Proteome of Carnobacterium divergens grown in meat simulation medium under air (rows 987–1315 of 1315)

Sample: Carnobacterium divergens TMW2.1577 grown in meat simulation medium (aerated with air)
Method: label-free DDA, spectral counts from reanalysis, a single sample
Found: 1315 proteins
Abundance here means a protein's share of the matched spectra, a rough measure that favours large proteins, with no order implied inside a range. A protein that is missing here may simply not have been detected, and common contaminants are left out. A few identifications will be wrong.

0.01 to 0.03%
gene	protein name
A0A2R8A0V4	UPF0298 protein CKN69_11170
A0A2R8A3W0	Cell-division initiation protein
A0A5F0MEC8	DUF975 domain-containing protein
acpS	Holo-[acyl-carrier-protein] synthase
addB	Helicase-exonuclease AddAB subunit AddB
aroD	3-dehydroquinate dehydratase
aroF	3-deoxy-7-phosphoheptulonate synthase
atpH	ATP synthase subunit delta
CKN69_00030	APC family permease
CKN69_00190	Glycosyltransferase 2-like domain-containing protein
CKN69_00250	Lipid A core - O-antigen ligase and related enzymes
CKN69_00350	Endopeptidase
CKN69_00355	Topological determinant of cell division
CKN69_00360	DNA-binding response regulator
CKN69_00655	Mga helix-turn-helix domain-containing protein
CKN69_00750	1,4-dihydroxy-2-naphthoate polyprenyltransferase
CKN69_00775	Haloacid dehalogenase
CKN69_01005	Uncharacterized protein
CKN69_01025	Uncharacterized protein
CKN69_01105	DUF4176 domain-containing protein
CKN69_01185	DUF2969 domain-containing protein
CKN69_01205	TetR/AcrR family transcriptional regulator
CKN69_01230	Glyoxalase
CKN69_01240	DNA-binding response regulator
CKN69_01280	Multidrug resistance ABC transporter ATP-binding and permease protein
CKN69_01470	Putative aromatic acid exporter C-terminal domain-containing protein
CKN69_01560	Uncharacterized protein
CKN69_01605	UPF0316 protein CKN69_01605
CKN69_01710	HTH gntR-type domain-containing protein
CKN69_01900	Flavodoxin
CKN69_01960	Uncharacterized protein
CKN69_02020	Aromatic acid exporter family protein
CKN69_02230	Putative membrane protein insertion efficiency factor
CKN69_02370	DUF951 domain-containing protein
CKN69_02735	Uncharacterized methyltransferase CKN69_02735
CKN69_02770	Transcriptional regulatory protein WalR
CKN69_02915	Peptidase
CKN69_02925	PTS fructose transporter subunit IIB
CKN69_02935	PTS mannose/fructose/sorbose transporter subunit IIC
CKN69_03105	Uncharacterized protein
CKN69_03190	histidine kinase
CKN69_03195	DNA-binding response regulator
CKN69_03220	DUF2829 domain-containing protein
CKN69_03265	Phenazine biosynthesis protein PhzF
CKN69_03275	GntR family transcriptional regulator
CKN69_03315	Alkylphosphonate utilization protein
CKN69_03330	Transcriptional regulator
CKN69_03335	Oxidoreductase
CKN69_03345	Mga helix-turn-helix domain-containing protein
CKN69_03430	DNA-binding protein
CKN69_03480	1,4-dihydroxy-2-naphthoate polyprenyltransferase
CKN69_03565	DUF979 domain-containing protein
CKN69_03575	Gamma-glutamylcyclotransferase
CKN69_03805	GNAT family N-acetyltransferase
CKN69_03920	DUF5067 domain-containing protein
CKN69_04055	MarR family transcriptional regulator
CKN69_04190	Metal-independent alpha-mannosidase
CKN69_04200	N-acetylmannosamine kinase
CKN69_04220	Beta-glucosidase
CKN69_04230	GntR family transcriptional regulator
CKN69_04290	2-dehydro-3-deoxyphosphooctonate aldolase
CKN69_04425	HTH merR-type domain-containing protein
CKN69_04505	UPF0145 protein CKN69_04505
CKN69_04585	DUF2334 domain-containing protein
CKN69_04615	Uncharacterized protein
CKN69_04625	Secreted cell wall DL-endopeptidase
CKN69_04690	Transcriptional regulator
CKN69_04700	GNAT family N-acetyltransferase
CKN69_04710	Branched-chain amino acid ABC transporter
CKN69_04720	Cytoplasmic protein
CKN69_04780	GGDEF domain-containing protein
CKN69_04965	Acetyltransferase
CKN69_05140	DUF4767 domain-containing protein
CKN69_05185	PadR family transcriptional regulator
CKN69_05275	RNA-binding protein
CKN69_05315	Cytochrome O ubiquinol oxidase
CKN69_05355	Glutamine ABC transporter substrate-binding protein
CKN69_05460	DUF488 domain-containing protein
CKN69_05580	Cyclic nucleotide-binding domain-containing protein
CKN69_05630	Glycine cleavage system protein H
CKN69_05645	AI-2E family transporter
CKN69_05650	PTS sorbitol transporter subunit IIA
CKN69_05685	EAL domain-containing protein
CKN69_05795	Uncharacterized protein
CKN69_05830	MBL fold metallo-hydrolase
CKN69_05905	NUDIX hydrolase
CKN69_05945	Serine/threonine protein phosphatase
CKN69_06230	DUF421 domain-containing protein
CKN69_06520	Reactive intermediate/imine deaminase
CKN69_06525	N-acetyltransferase domain-containing protein
CKN69_06790	GNAT family N-acetyltransferase
CKN69_06845	Uridine phosphorylase
CKN69_06885	Spermidine/putrescine ABC transporter substrate-binding protein
CKN69_06905	XRE family transcriptional regulator
CKN69_06940	DUF218 domain-containing protein
CKN69_06975	N-acetyltransferase
CKN69_07080	ATP-binding protein
CKN69_07110	WxL domain-containing protein
CKN69_07125	WxL domain-containing protein
CKN69_07160	Ring-cleaving dioxygenase
CKN69_07200	FAD-dependent oxidoreductase
CKN69_07210	ABC transporter permease
CKN69_07215	Multidrug ABC transporter ATP-binding protein
CKN69_07245	Transcriptional regulatory protein
CKN69_07345	NAD(P)-dependent oxidoreductase
CKN69_07350	Transcriptional regulator
CKN69_07390	Lysine decarboxylase
CKN69_07395	DUF2508 domain-containing protein
CKN69_07550	GyrI-like small molecule binding domain-containing protein
CKN69_07565	Acyltransferase
CKN69_07625	ABC transporter ATP-binding protein
CKN69_07675	Nucleotide pyrophosphohydrolase
CKN69_07845	DUF2187 domain-containing protein
CKN69_07855	Heme sensor protein HssS
CKN69_07865	ABC transporter ATP-binding protein
CKN69_07885	Mannonate oxidoreductase
CKN69_08050	DUF1827 domain-containing protein
CKN69_08070	HlyC/CorC family transporter
CKN69_08075	Thermonuclease
CKN69_08115	Pseudouridine synthase
CKN69_08230	ABC3 transporter permease C-terminal domain-containing protein
CKN69_08345	Enoyl-CoA hydratase
CKN69_08390	DNA-binding response regulator
CKN69_08410	Phosphotransferase
CKN69_08585	DUF1836 domain-containing protein
CKN69_08605	Noncanonical pyrimidine nucleotidase, YjjG family
CKN69_08670	Transcription antiterminator LicT
CKN69_08830	N-acetyltransferase domain-containing protein
CKN69_08870	Sugar-binding protein
CKN69_08875	DUF1934 domain-containing protein
CKN69_09200	LysR family transcriptional regulator
CKN69_09390	ABC transporter domain-containing protein
CKN69_09430	Isoprenyl transferase
CKN69_09475	Ribosomal protein eL8/eL30/eS12/Gadd45 domain-containing protein
CKN69_09645	RDD domain-containing protein
CKN69_09685	TPM domain-containing protein
CKN69_09705	Transcriptional repressor
CKN69_09805	Uncharacterized protein
CKN69_09885	LacI family transcriptional regulator
CKN69_09945	Acyl-CoA synthetase FdrA
CKN69_09985	LssY-like C-terminal domain-containing protein
CKN69_10090	MarR family transcriptional regulator
CKN69_10325	Pore-forming protein
CKN69_10365	UPF0398 protein CKN69_10365
CKN69_10435	Nucleotide pyrophosphohydrolase
CKN69_10440	UPF0302 protein CKN69_10440
CKN69_10580	YitT family protein
CKN69_10585	Band 7 domain-containing protein
CKN69_10735	Glycoside hydrolase family 20 catalytic domain-containing protein
CKN69_10765	UPF0122 protein CKN69_10765
CKN69_10890	YicC family protein
CKN69_10920	Osmoprotectant ABC transporter substrate-binding protein
CKN69_10925	Amino acid ABC transporter permease
CKN69_10980	N-acetyltransferase
CKN69_11045	Alpha/beta hydrolase
CKN69_11225	Uncharacterized protein
CKN69_11230	Lactate dehydrogenase
CKN69_11375	UPF0297 protein CKN69_11375
CKN69_11415	Phospholipid kinase
CKN69_11425	Tetratricopeptide repeat protein
CKN69_11540	Ribosomal processing cysteine protease Prp
CKN69_11550	Polar amino acid ABC transporter ATP-binding protein
CKN69_11950	UPF0637 protein CKN69_11950
CKN69_11985	ABC transporter family protein
CKN69_12005	N-acetyltransferase
CKN69_12245	Sulfurtransferase
CKN69_12305	Bacterial membrane protein YfhO
CKN69_12310	Pentapeptide repeat-containing protein
CKN69_12345	UPF0173 metal-dependent hydrolase CKN69_12345
CKN69_12385	Post-transcriptional regulator
CKN69_12480	Helix-turn-helix domain-containing protein
CKN69_12485	3-oxoacyl-ACP reductase
CKN69_12535	DUF1033 domain-containing protein
CKN69_12575	Magnesium transporter
CKN69_12615	Farnesyl diphosphate synthase
CKN69_12705	LysR family transcriptional regulator
CKN69_12715	YitT family protein
CKN69_12765	DNA-3-methyladenine glycosylase I
CKN69_12790	Uncharacterized protein
CKN69_12850	Mechanosensitive ion channel family protein
CKN69_12915	CBS domain-containing protein
CKN69_12960	ABC transporter permease
CKN69_13030	Transcriptional regulator
CKN69_13105	XRE family transcriptional regulator
clpP	ATP-dependent Clp protease proteolytic subunit
cls	Cardiolipin synthase
coaD	Phosphopantetheine adenylyltransferase
cpfC	Coproporphyrin III ferrochelatase
cydB	Cytochrome d ubiquinol oxidase subunit II
cysE	Serine acetyltransferase
cysS	Cysteine--tRNA ligase
dbpA	ATP-dependent RNA helicase DbpA
dhaS	Dihydroxyacetone kinase transcriptional activator DhaS
dltC	D-alanyl carrier protein
fabI	Enoyl-[acyl-carrier-protein] reductase
frr	Ribosome-recycling factor
ftsX	Cell division protein FtsX
gatB	Aspartyl/glutamyl-tRNA(Asn/Gln) amidotransferase subunit B
gnd	Decarboxylating 6-phosphogluconate dehydrogenase
gorA	Glutathione reductase
gpmI	2,3-bisphosphoglycerate-independent phosphoglycerate mutase
hslO	33 kDa chaperonin
hslV	ATP-dependent protease subunit HslV
ileS	Isoleucine--tRNA ligase
isdE	High-affinity heme uptake system protein IsdE
lexA	LexA repressor
menE	2-succinylbenzoate--CoA ligase
mgtE	Magnesium transporter MgtE
minD	Septum site-determining protein MinD
mreC	Cell shape-determining protein MreC
mscL	Large-conductance mechanosensitive channel
mutL	DNA mismatch repair protein MutL
mutS	DNA mismatch repair protein MutS
MX635_00210	DUF1310 domain-containing protein
MX635_00615	MerR family transcriptional regulator
MX635_00625	3-keto-disaccharide hydrolase domain-containing protein
MX635_01185	Chemotaxis protein
MX635_01285	GNAT family N-acetyltransferase
MX635_01445	Haloacid dehalogenase-like hydrolase
MX635_01480	ABC transporter ATP-binding protein
MX635_01580	MFS transporter
MX635_01910	Metal ABC transporter ATP-binding protein
MX635_02260	DUF4809 family protein
MX635_02585	Prephenate dehydrogenase
MX635_03015	ESAT-6-like protein
MX635_04020	LacI family transcriptional regulator
MX635_04035	Maltodextrin-binding protein
MX635_04245	Uncharacterized protein
MX635_04595	Cof-type HAD-IIB family hydrolase
MX635_04805	DNA-directed RNA polymerase beta subunit
MX635_05715	DUF3013 family protein
MX635_05875	Phosphatidate cytidylyltransferase
MX635_06125	DUF1351 domain-containing protein
MX635_06240	Uncharacterized protein
MX635_06545	YqeG family HAD IIIA-type phosphatase
MX635_06950	Asp23/Gls24 family envelope stress response protein
MX635_07135	M20/M25/M40 family metallo-hydrolase
MX635_07325	HIT family protein
MX635_08340	Alpha/beta fold hydrolase
MX635_08370	ERF family protein
MX635_09390	SDR family oxidoreductase
MX635_09400	Pyrimidine-nucleoside phosphorylase
MX635_09680	YccF domain-containing protein
MX635_09990	GNAT family N-acetyltransferase
MX635_10120	Lipoprotein
MX635_10160	Bacteriocin immunity protein
MX635_10165	ATP-binding protein
MX635_10660	MarR family transcriptional regulator
MX635_10670	Heme response regulator HssR
MX635_12745	DUF1456 family protein
MX635_13755	AI-2E family transporter
nifJ	Pyruvate:ferredoxin (Flavodoxin) oxidoreductase
obgE	GTPase Obg
plsX	Phosphate acyltransferase
priA	Replication restart protein PriA
proB	Glutamate 5-kinase
pstC	Phosphate transport system permease protein
pth	Peptidyl-tRNA hydrolase
pyrC	Dihydroorotase
queG	tRNA epoxyqueuosine(34) reductase QueG
radA	DNA repair protein RadA
raiA	Ribosome hibernation promoting factor
RAK27_00095	Amino acid ABC transporter ATP-binding protein
RAK27_00465	Arsenate reductase family protein
RAK27_00650	Helix-turn-helix domain-containing protein
RAK27_00985	Transcriptional regulator
RAK27_01070	FtsX-like permease family protein
RAK27_01075	ABC transporter ATP-binding protein
RAK27_01145	LTA synthase family protein
RAK27_01165	Response regulator transcription factor
RAK27_01380	ABC transporter ATP-binding protein
RAK27_01385	ABC transporter ATP-binding protein
RAK27_02125	ABC transporter ATP-binding protein
RAK27_02415	APC family permease
RAK27_03005	LemA family protein
RAK27_06255	Glucokinase
RAK27_06355	Manganese transport regulator
RAK27_06620	TlyA family RNA methyltransferase
RAK27_07405	Homoserine dehydrogenase
RAK27_08135	Deoxynucleoside kinase
RAK27_08150	LCP family protein
RAK27_08310	PTS sugar transporter subunit IIB
RAK27_08360	Diacylglycerol kinase
RAK27_08750	DsbA family protein
RAK27_08960	GntR family transcriptional regulator
RAK27_10390	ABC transporter ATP-binding protein
RAK27_11635	Oleate hydratase
RAK27_12345	Energy-coupling factor transporter ATP-binding protein EcfA2
RAK27_13055	Sporulation initiation inhibitor protein Soj
RAK27_15080	serine-type D-Ala-D-Ala carboxypeptidase
RAK27_15565	Hemolysin family protein
RAK27_15640	Phosphotransferase family protein
RAK27_15670	DUF4479 and tRNA-binding domain-containing protein
RAK27_16265	Cysteine desulfurase family protein
RAK27_16575	TrkA family potassium uptake protein
RAK27_16845	ComE operon protein 2
RAK27_17130	YicC/YloC family endoribonuclease
RAK27_17205	DAK2 domain-containing protein
RAK27_17470	histidine kinase
recA	Protein RecA
recF	DNA replication and repair protein RecF
recN	DNA repair protein RecN
recO	DNA repair protein RecO
rlmH	Ribosomal RNA large subunit methyltransferase H
rnhB	Ribonuclease HII
rnpA	Ribonuclease P protein component
rnr	Ribonuclease R
rph	Multifunctional fusion protein
rplI	Large ribosomal subunit protein bL9
rplL	Large ribosomal subunit protein bL12
rpmD	Large ribosomal subunit protein uL30
rpoY	DNA-directed RNA polymerase subunit epsilon
rpsH	Small ribosomal subunit protein uS8
rpsU	Small ribosomal subunit protein bS21
rsgA	Small ribosomal subunit biogenesis GTPase RsgA
rsmB	16S rRNA (cytosine(967)-C(5))-methyltransferase
scpA	Segregation and condensation protein A
scpB	Segregation and condensation protein B
secE	Protein translocase subunit SecE
tdk	Thymidine kinase
trmD	tRNA (guanine-N(1)-)-methyltransferase
trmL	Putative tRNA (cytidine(34)-2'-O)-methyltransferase
truB	tRNA pseudouridine synthase B
ugpC	Sn-glycerol-3-phosphate ABC transporter ATP-binding protein UgpC
uppP	Undecaprenyl-diphosphatase
xerC	Tyrosine recombinase XerC
xth	Exodeoxyribonuclease III
yihA	Probable GTP-binding protein EngB
ylqF	Ribosome biogenesis GTPase A